**Proteins in laser-microdissected glomeruli from human kidney biopsies with C3 glomerulonephritis (rows 1–319 of 1598)**

Glomeruli were cut by laser microdissection from formalin-fixed, paraffin-embedded kidney biopsies of people with C3 glomerulonephritis, a form of C3 glomerulopathy. In this disease, unchecked activation of the alternative complement pathway deposits C3 in the glomeruli. These deposits look dense on electron microscopy in the related dense deposit disease, but not in C3 glomerulonephritis.

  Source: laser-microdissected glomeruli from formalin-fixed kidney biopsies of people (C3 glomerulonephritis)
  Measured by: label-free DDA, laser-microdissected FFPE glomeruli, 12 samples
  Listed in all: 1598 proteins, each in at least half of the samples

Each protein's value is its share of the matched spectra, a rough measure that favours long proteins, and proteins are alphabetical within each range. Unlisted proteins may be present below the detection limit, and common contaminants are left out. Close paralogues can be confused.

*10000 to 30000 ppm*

| Gene | Protein id | Description |
| --- | --- | --- |
| ACTG1 | P63261 | Actin, cytoplasmic 2 |
| ACTN4 | O43707 | Alpha-actinin-4 |
| AHNAK | Q09666 | Neuroblast differentiation-associated protein AHNAK |
| ALB | P02768 | Albumin |
| COL6A3 | P12111 | Collagen alpha-3(VI) chain |
| FLNA | P21333 | Filamin-A |
| HSPG2 | P98160 | Basement membrane-specific heparan sulfate proteoglycan core protein |
| LAMA5 | O15230 | Laminin subunit alpha-5 |
| LAMB4/LAMB2 | A4D0S4 | Laminin subunit beta-4 |
| METTL18/C3 | O95568 | Histidine protein methyltransferase 1 homolog |
| PLEC | Q15149 | Plectin |
| TLN1 | Q9Y490 | Talin-1 |

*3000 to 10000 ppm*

| Gene name | Accession | Protein |
| --- | --- | --- |
| AGRN | O00468 | Agrin |
| ANXA2P2/ANXA2 | A6NMY6 | Putative annexin A2-like protein |
| C4A | P0C0L4 | Complement C4-A |
| C5 | P01031 | Complement C5 |
| CFH | P08603 | Complement factor H |
| CLTC | Q00610 | Clathrin heavy chain 1 |
| COL4A2 | P08572 | Collagen alpha-2(IV) chain |
| COL6A1 | P12109 | Collagen alpha-1(VI) chain |
| DSP | P15924 | Desmoplakin |
| DYNC1H1 | Q14204 | Cytoplasmic dynein 1 heavy chain 1 |
| ENO1 | P06733 | Alpha-enolase |
| FBN1 | P35555 | Fibrillin-1 |
| FGA | P02671 | Fibrinogen alpha chain |
| FGB | P02675 | Fibrinogen beta chain |
| FLNB | O75369 | Filamin-B |
| FN1 | P02751 | Fibronectin |
| GAPDHS/GAPDH | O14556 | Glyceraldehyde-3-phosphate dehydrogenase, testis-specific |
| HBB | P68871 | Hemoglobin subunit beta |
| HBZ/HBA1 | P02008 | Hemoglobin subunit zeta |
| HSPA8 | P11142 | Heat shock cognate 71 kDa protein |
| MSN | P26038 | Moesin |
| MYO1C | O00159 | Unconventional myosin-Ic |
| NES | P48681 | Nestin |
| NID1 | P14543 | Nidogen-1 |
| PDLIM2 | Q96JY6 | PDZ and LIM domain protein 2 |
| PKM | P14618 | Pyruvate kinase PKM |
| SPTBN1 | Q01082 | Spectrin beta chain, non-erythrocytic 1 |
| TF | P02787 | Serotransferrin |
| TJP1 | Q07157 | Tight junction protein 1 |
| TNS1 | Q9HBL0 | Tensin-1 |
| TUBA3C/TUBA3D/TUBA3E/… | P0DPH7 | Tubulin alpha-3C chain |
| TUBB4B | P68371 | Tubulin beta-4B chain |
| VCL | P18206 | Vinculin |
| VCP | P55072 | Transitional endoplasmic reticulum ATPase |
| VTN | P04004 | Vitronectin |

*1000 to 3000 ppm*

| Gene | Protein id | Description |
| --- | --- | --- |
| A2M | P01023 | Alpha-2-macroglobulin |
| ACO2 | Q99798 | Aconitate hydratase, mitochondrial |
| ACTC1 | P68032 | Actin, alpha cardiac muscle 1 |
| ACTN1 | P12814 | Alpha-actinin-1 |
| ACTR3/ACTR3C/ACTR3B | P61158 | Actin-related protein 3 |
| ALDOA | P04075 | Fructose-bisphosphate aldolase A |
| AMBP | P02760 | Protein AMBP |
| ANXA1 | P04083 | Annexin A1 |
| ANXA5 | P08758 | Annexin A5 |
| ANXA6 | P08133 | Annexin A6 |
| APOA1 | P02647 | Apolipoprotein A-I |
| APOA4 | P06727 | Apolipoprotein A-IV |
| APOE | P02649 | Apolipoprotein E |
| ATP1A1/ATP1A3/ATP4A/… | P05023 | Sodium/potassium-transporting ATPase subunit alpha-1 |
| ATP5F1A | P25705 | ATP synthase F(1) complex subunit alpha, mitochondrial |
| ATP5F1B | P06576 | ATP synthase F(1) complex subunit beta, mitochondrial |
| BCAM | P50895 | Basal cell adhesion molecule |
| C6 | P13671 | Complement component C6 |
| C7 | P10643 | Complement component C7 |
| C8A | P07357 | Complement component C8 alpha chain |
| C8B | P07358 | Complement component C8 beta chain |
| C8G | P07360 | Complement component C8 gamma chain |
| CALM1/CALM2/CALM3 | P0DP23 | Calmodulin-1 |
| CALR | P27797 | Calreticulin |
| CAP1 | Q01518 | Adenylyl cyclase-associated protein 1 |
| CAPN2 | P17655 | Calpain-2 catalytic subunit |
| CAPZB | P47756 | F-actin-capping protein subunit beta |
| CAT | P04040 | Catalase |
| CFHR1 | Q03591 | Complement factor H-related protein 1 |
| CFHR5 | Q9BXR6 | Complement factor H-related protein 5 |
| CFL1 | P23528 | Cofilin-1 |
| CKAP4 | Q07065 | Cytoskeleton-associated protein 4 |
| CLU | P10909 | Clusterin |
| CNDP2 | Q96KP4 | Cytosolic non-specific dipeptidase |
| COL18A1 | P39060 | Collagen alpha-1(XVIII) chain |
| COL4A1 | P02462 | Collagen alpha-1(IV) chain |
| COL4A3 | Q01955 | Collagen alpha-3(IV) chain |
| COL4A4 | P53420 | Collagen alpha-4(IV) chain |
| COL4A5 | P29400 | Collagen alpha-5(IV) chain |
| COL6A2 | P12110 | Collagen alpha-2(VI) chain |
| CP | P00450 | Ceruloplasmin |
| CTSD | P07339 | Cathepsin D |
| CTTN | Q14247 | Src substrate cortactin |
| DDX17 | Q92841 | Probable ATP-dependent RNA helicase DDX17 |
| DDX39B | Q13838 | Spliceosome RNA helicase DDX39B |
| DPYSL2 | Q16555 | Dihydropyrimidinase-related protein 2 |
| DPYSL3 | Q14195 | Dihydropyrimidinase-related protein 3 |
| EEF1A1/EEF1A1P5 | P68104 | Elongation factor 1-alpha 1 |
| EEF2 | P13639 | Elongation factor 2 |
| EHD3 | Q9NZN3 | EH domain-containing protein 3 |
| EMILIN1 | Q9Y6C2 | EMILIN-1 |
| EZR | P15311 | Ezrin |
| FBLN1 | P23142 | Fibulin-1 |
| FERMT2 | Q96AC1 | Fermitin family homolog 2 |
| FGG | P02679 | Fibrinogen gamma chain |
| FHL2 | Q14192 | Four and a half LIM domains protein 2 |
| FSCN1 | Q16658 | Fascin |
| GANAB | Q14697 | Neutral alpha-glucosidase AB |
| GDI2 | P50395 | Rab GDP dissociation inhibitor beta |
| GPI/SIX5 | P06744 | Glucose-6-phosphate isomerase |
| H1-2 | P16403 | Histone H1.2 |
| H2AC11/H2AC7/H2AC12/… | P0C0S8 | Histone H2A type 1 |
| H2BC11/H2BC3/H2BC21/… | P06899 | Histone H2B type 1-J |
| H4C1 | P62805 | Histone H4 |
| HADHA | P40939 | Trifunctional enzyme subunit alpha, mitochondrial |
| HLA-A | P04439 | HLA class I histocompatibility antigen, A alpha chain |
| HNRNPA1L3/HNRNPA1/HNRNPA1L2 | A0A2R8Y4L2 | Heterogeneous nuclear ribonucleoprotein A1-like 3 |
| HNRNPA2B1 | P22626 | Heterogeneous nuclear ribonucleoproteins A2/B1 |
| HNRNPA3 | P51991 | Heterogeneous nuclear ribonucleoprotein A3 |
| HNRNPK | P61978 | Heterogeneous nuclear ribonucleoprotein K |
| HNRNPM | P52272 | Heterogeneous nuclear ribonucleoprotein M |
| HNRNPU | Q00839 | Heterogeneous nuclear ribonucleoprotein U |
| HP | P00738 | Haptoglobin |
| HP1BP3 | Q5SSJ5 | Heterochromatin protein 1-binding protein 3 |
| HSP90AA1/HSP90AA2P/HSP90AB4P/… | P07900 | Heat shock protein HSP 90-alpha |
| HSP90AB1/HSP90AB3P | P08238 | Heat shock protein HSP 90-beta |
| HSP90B1/HSP90B2P | P14625 | Endoplasmin |
| HSPA1A/HSPA1B | P0DMV8 | Heat shock 70 kDa protein 1A |
| HSPA5 | P11021 | Endoplasmic reticulum chaperone BiP |
| HSPB1 | P04792 | Heat shock protein beta-1 |
| HSPD1 | P10809 | 60 kDa heat shock protein, mitochondrial |
| IGHA1 | P01876 | Immunoglobulin heavy constant alpha 1 |
| IGHG1 | P01857 | Immunoglobulin heavy constant gamma 1 |
| IGHM | P01871 | Immunoglobulin heavy constant mu |
| IGKV1-5 | P01602 | Immunoglobulin kappa variable 1-5 |
| ILF3/STRBP | Q12906 | Interleukin enhancer-binding factor 3 |
| ILK | Q13418 | Scaffold protein ILK |
| INF2 | Q27J81 | Inverted formin-2 |
| IQGAP1/IQGAP3 | P46940 | Ras GTPase-activating-like protein IQGAP1 |
| IQGAP2 | Q13576 | Ras GTPase-activating-like protein IQGAP2 |
| ITGA3 | P26006 | Integrin alpha-3 |
| ITGAV | P06756 | Integrin alpha-V |
| ITGB1 | P05556 | Integrin beta-1 |
| JUP | P14923 | Junction plakoglobin |
| LAMB1 | P07942 | Laminin subunit beta-1 |
| LASP1 | Q14847 | LIM and SH3 domain protein 1 |
| LDHA/LDHAL6A | P00338 | L-lactate dehydrogenase A chain |
| LGALS1 | P09382 | Galectin-1 |
| LGALS3BP | Q08380 | Galectin-3-binding protein |
| LMNB2 | Q03252 | Lamin-B2 |
| LMO7 | Q8WWI1 | LIM domain only protein 7 |
| LPP | Q93052 | Lipoma-preferred partner |
| LTF | P02788 | Lactotransferrin |
| MAP4 | P27816 | Microtubule-associated protein 4 |
| MATR3 | P43243 | Matrin-3 |
| MME | P08473 | Neprilysin |
| MVP | Q14764 | Major vault protein |
| MYL12B | O14950 | Myosin regulatory light chain 12B |
| MYL6 | P60660 | Myosin light polypeptide 6 |
| MYLK | Q15746 | Myosin light chain kinase, smooth muscle |
| MYO1B/MYO1A | O43795 | Unconventional myosin-Ib |
| MYPN/PALLD | Q86TC9 | Myopalladin |
| NCL | P19338 | Nucleolin |
| NHERF2 | Q15599 | Na(+)/H(+) exchange regulatory cofactor NHE-RF2 |
| NID2 | Q14112 | Nidogen-2 |
| NPNT | Q6UXI9 | Nephronectin |
| P4HB | P07237 | Protein disulfide-isomerase |
| PARVA | Q9NVD7 | Alpha-parvin |
| PCBP4/PCBP1 | P57723 | Poly(rC)-binding protein 4 |
| PDCD6IP | Q8WUM4 | Programmed cell death 6-interacting protein |
| PDIA3 | P30101 | Protein disulfide-isomerase A3 |
| PDLIM1 | O00151 | PDZ and LIM domain protein 1 |
| PDLIM5 | Q96HC4 | PDZ and LIM domain protein 5 |
| PEBP1 | P30086 | Phosphatidylethanolamine-binding protein 1 |
| PFN1 | P07737 | Profilin-1 |
| PGAM2/PGAM1/PGAM4 | P15259 | Phosphoglycerate mutase 2 |
| PGK1/PGK2 | P00558 | Phosphoglycerate kinase 1 |
| PLG/PLGLB1/PLGLA | P00747 | Plasminogen |
| PLS3/PLS1 | P13797 | Plastin-3 |
| POSTN | Q15063 | Periostin |
| PPIA | P62937 | Peptidyl-prolyl cis-trans isomerase A |
| PRDX1 | Q06830 | Peroxiredoxin-1 |
| PRDX2 | P32119 | Peroxiredoxin-2 |
| PRDX6 | P30041 | Peroxiredoxin-6 |
| PTBP1 | P26599 | Polypyrimidine tract-binding protein 1 |
| RNH1 | P13489 | Ribonuclease inhibitor |
| RPL4 | P36578 | Large ribosomal subunit protein uL4 |
| S100A9 | P06702 | Protein S100-A9 |
| SEPTIN2 | Q15019 | Septin-2 |
| SEPTIN7/SEPTIN14 | Q16181 | Septin-7 |
| SEPTIN9 | Q9UHD8 | Septin-9 |
| SERPINA1/SERPINA2 | P01009 | Alpha-1-antitrypsin |
| SFPQ | P23246 | Splicing factor, proline- and glutamine-rich |
| SYNPO | Q8N3V7 | Synaptopodin |
| TAGLN | Q01995 | Transgelin |
| TAGLN2 | P37802 | Transgelin-2 |
| TGFB1I1 | O43294 | Transforming growth factor beta-1-induced transcript 1 protein |
| TGFBI | Q15582 | Transforming growth factor-beta-induced protein ig-h3 |
| TGM2/TGM4 | P21980 | Protein-glutamine gamma-glutamyltransferase 2 |
| TINAGL1 | Q9GZM7 | Tubulointerstitial nephritis antigen-like |
| TKT | P29401 | Transketolase |
| TNC | P24821 | Tenascin |
| TNS2 | Q63HR2 | Tensin-2 |
| TPI1 | P60174 | Triosephosphate isomerase |
| TPM4 | P67936 | Tropomyosin alpha-4 chain |
| TTR | P02766 | Transthyretin |
| TUBB8B/TUBB | A6NNZ2 | Tubulin beta 8B |
| UBA1 | P22314 | Ubiquitin-like modifier-activating enzyme 1 |
| UBB/UBC/RPS27A/… | P0CG47 | Polyubiquitin-B |
| UTRN | P46939 | Utrophin |
| VWA1 | Q6PCB0 | von Willebrand factor A domain-containing protein 1 |
| WDR1 | O75083 | WD repeat-containing protein 1 |
| XRCC5 | P13010 | X-ray repair cross-complementing protein 5 |
| XRCC6 | P12956 | X-ray repair cross-complementing protein 6 |
| YWHAE | P62258 | 14-3-3 protein epsilon |
| YWHAZ | P63104 | 14-3-3 protein zeta/delta |
| ZNF185 | O15231 | Zinc finger protein 185 |
| ZYX | Q15942 | Zyxin |

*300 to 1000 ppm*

| Symbol | Accession | Protein name |
| --- | --- | --- |
| AKAP12 | Q02952 | A-kinase anchor protein 12 |
| ALDH1A1 | P00352 | Aldehyde dehydrogenase 1A1 |
| ALDH9A1 | P49189 | 4-trimethylaminobutyraldehyde dehydrogenase |
| ANXA4 | P09525 | Annexin A4 |
| ARF3/ARF1 | P61204 | ADP-ribosylation factor 3 |
| ARPC2 | O15144 | Actin-related protein 2/3 complex subunit 2 |
| AZGP1 | P25311 | Zinc-alpha-2-glycoprotein |
| C4BPA | P04003 | C4b-binding protein alpha chain |
| CAND1 | Q86VP6 | Cullin-associated NEDD8-dissociated protein 1 |
| CANX | P27824 | Calnexin |
| CAPNS1 | P04632 | Calpain small subunit 1 |
| CBR1 | P16152 | Carbonyl reductase [NADPH] 1 |
| CCT2 | P78371 | T-complex protein 1 subunit beta |
| CCT8 | P50990 | T-complex protein 1 subunit theta |
| CLIC1 | O00299 | Chloride intracellular channel protein 1 |
| CLIC6/CLIC5 | Q96NY7 | Chloride intracellular channel protein 6 |
| CNN3 | Q15417 | Calponin-3 |
| COL12A1 | Q99715 | Collagen alpha-1(XII) chain |
| CSRP1 | P21291 | Cysteine and glycine-rich protein 1 |
| CTNNA1 | P35221 | Catenin alpha-1 |
| CYB5R3 | P00387 | NADH-cytochrome b5 reductase 3 |
| DBNL | Q9UJU6 | Drebrin-like protein |
| DDX1 | Q92499 | ATP-dependent RNA helicase DDX1 |
| DHX9 | Q08211 | ATP-dependent RNA helicase A |
| DYSF | O75923 | Dysferlin |
| EEF1D | P29692 | Elongation factor 1-delta |
| EEF1G | P26641 | Elongation factor 1-gamma |
| EHD4 | Q9H223 | EH domain-containing protein 4 |
| EIF4A1 | P60842 | Eukaryotic initiation factor 4A-I |
| EIF5A/EIF5AL1/EIF5A2 | P63241 | Eukaryotic translation initiation factor 5A-1 |
| ENPEP | Q07075 | Glutamyl aminopeptidase |
| EPB41L2/EPB41L3 | O43491 | Band 4.1-like protein 2 |
| ESYT1 | Q9BSJ8 | Extended synaptotagmin-1 |
| F9 | P00740 | Coagulation factor IX |
| FBLIM1 | Q8WUP2 | Filamin-binding LIM protein 1 |
| GLUD1/GLUD2 | P00367 | Glutamate dehydrogenase 1, mitochondrial |
| GNAI2/GNAT1/GNAT2 | P04899 | Guanine nucleotide-binding protein G(i) subunit alpha-2 |
| GNB3/GNB1 | P16520 | Guanine nucleotide-binding protein G(I)/G(S)/G(T) subunit beta-3 |
| GSTP1 | P09211 | Glutathione S-transferase P |
| H3C1/H3-4/H3-5 | P68431 | Histone H3.1 |
| HLA-B | P01889 | HLA class I histocompatibility antigen, B alpha chain |
| HMGB1P1/HMGB1 | B2RPK0 | High mobility group protein B1-like 1 |
| HNRNPCL2/HNRNPCL3/HNRNPCL1/… | B2RXH8 | Heterogeneous nuclear ribonucleoprotein C-like 2 |
| HNRNPD | Q14103 | Heterogeneous nuclear ribonucleoprotein D0 |
| HNRNPH1 | P31943 | Heterogeneous nuclear ribonucleoprotein H |
| HNRNPL | P14866 | Heterogeneous nuclear ribonucleoprotein L |
| HNRNPR | O43390 | Heterogeneous nuclear ribonucleoprotein R |
| HPX | P02790 | Hemopexin |
| HSPA9 | P38646 | Stress-70 protein, mitochondrial |
| IGHG3 | P01860 | Immunoglobulin heavy constant gamma 3 |
| IGLL5/IGLV2-11/IGLV2-8/… | B9A064 | Immunoglobulin lambda-like polypeptide 5 |
| ITGA1 | P56199 | Integrin alpha-1 |
| LAP3 | P28838 | Cytosol aminopeptidase |
| LMNB1 | P20700 | Lamin-B1 |
| MACROH2A1 | O75367 | Core histone macro-H2A.1 |
| MDH2 | P40926 | Malate dehydrogenase, mitochondrial |
| MPO | P05164 | Myeloperoxidase |
| MYO1D | O94832 | Unconventional myosin-Id |
| MYOF | Q9NZM1 | Myoferlin |
| NEBL | O76041 | Nebulette |
| NHERF1 | O14745 | Na(+)/H(+) exchange regulatory cofactor NHE-RF1 |
| NIN/RRBP1 | Q8N4C6 | Ninein |
| NONO | Q15233 | Non-POU domain-containing octamer-binding protein |
| NPHS2 | Q9NP85 | Podocin |
| NPM1 | P06748 | Nucleophosmin |
| NUMA1 | Q14980 | Nuclear mitotic apparatus protein 1 |
| PABPC1/PABPC1L/PABPC1L2A/… | P11940 | Polyadenylate-binding protein 1 |
| PARK7 | Q99497 | Parkinson disease protein 7 |
| PDIA6 | Q15084 | Protein disulfide-isomerase A6 |
| PDLIM7 | Q9NR12 | PDZ and LIM domain protein 7 |
| PGM2 | Q96G03 | Phosphopentomutase |
| PHB1 | P35232 | Prohibitin 1 |
| PODXL | O00592 | Podocalyxin |
| PPP2R1A/PPP2R1B | P30153 | Serine/threonine-protein phosphatase 2A 65 kDa regulatory subunit A alpha isoform |
| PRKAR2A | P13861 | cAMP-dependent protein kinase type II-alpha regulatory subunit |
| PRKDC | P78527 | DNA-dependent protein kinase catalytic subunit |
| RAB7A | P51149 | Ras-related protein Rab-7a |
| RAP1BL/RAP1B | A6NIZ1 | Ras-related protein Rap-1b-like protein |
| RBMXL2/RBMX/RBMXL3 | O75526 | RNA-binding motif protein, X-linked-like-2 |
| RDX/SPECC1L | P35241 | Radixin |
| RHOQ/CDC42/RHOJ | P17081 | Rho-related GTP-binding protein RhoQ |
| RPL13 | P26373 | Large ribosomal subunit protein eL13 |
| RPL3/RPL3L | P39023 | Large ribosomal subunit protein uL3 |
| RPL6 | Q02878 | Large ribosomal subunit protein eL6 |
| RPS4Y1/RPS4X | P22090 | Small ribosomal subunit protein eS4, Y isoform 1 |
| RRAS | P10301 | Ras-related protein R-Ras |
| RSU1 | Q15404 | Ras suppressor protein 1 |
| RTN4 | Q9NQC3 | Reticulon-4 |
| S100A8 | P05109 | Protein S100-A8 |
| SELENBP1 | Q13228 | Methanethiol oxidase |
| SEPTIN6/SEPTIN11 | Q14141 | Septin-6 |
| SERPINB1 | P30740 | Leukocyte elastase inhibitor |
| SERPINC1 | P01008 | Antithrombin-III |
| SERPINH1 | P50454 | Serpin H1 |
| SORBS2 | O94875 | Sorbin and SH3 domain-containing protein 2 |
| SUN2 | Q9UH99 | SUN domain-containing protein 2 |
| SYNPO2 | Q9UMS6 | Synaptopodin-2 |
| TMOD3 | Q9NYL9 | Tropomodulin-3 |
| TNS3 | Q68CZ2 | Tensin-3 |
| TPPP3 | Q9BW30 | Tubulin polymerization-promoting protein family member 3 |
| TRIM28 | Q13263 | Transcription intermediary factor 1-beta |
| TUFM | P49411 | Elongation factor Tu, mitochondrial |
| WARS1 | P23381 | Tryptophan--tRNA ligase, cytoplasmic |
| YWHAB | P31946 | 14-3-3 protein beta/alpha |

The top of the list holds glomerular basement membrane components (perlecan, laminin α5 and β2, agrin, nidogen, type IV collagen) and podocyte cytoskeletal proteins such as α-actinin-4. Complement C3, which shares its entry with METTL18, ranks second, and complement C5, factor H and C4 are also high, matching the C3-rich deposits. Glomeruli contain capillary blood, which explains hemoglobin, albumin and fibrinogen.